## CHMP2A, Charged multivesicular body protein 2a in Gallus gallus

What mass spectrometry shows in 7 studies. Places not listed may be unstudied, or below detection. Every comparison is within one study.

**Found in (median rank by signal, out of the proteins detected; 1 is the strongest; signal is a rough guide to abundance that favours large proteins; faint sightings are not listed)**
- embryonic fibroblasts — #820 of 2300 (1 study)
- DF-1 cells — #1100 of 2800 (1 study)
- DF-1 cells (Gallus gallus with Infectious bursal disease virus) — #1300 of 2900 (1 study)
- chondrogenic micromass culture — #2300 of 5900 (1 study)
- brain — #2600 of 6300 (1 study)
- DT40 cells — #2600 of 6100 (1 study)
- liver — #2900 of 5300 (1 study)
- midbrain — #3500 of 5800 (1 study)

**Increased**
- day 15 vs day 1 of chondrogenic culture [chondrogenic micromass cultures from chicken embryonic limb bud chondroprogenitor cells]: 3.4× (n=3)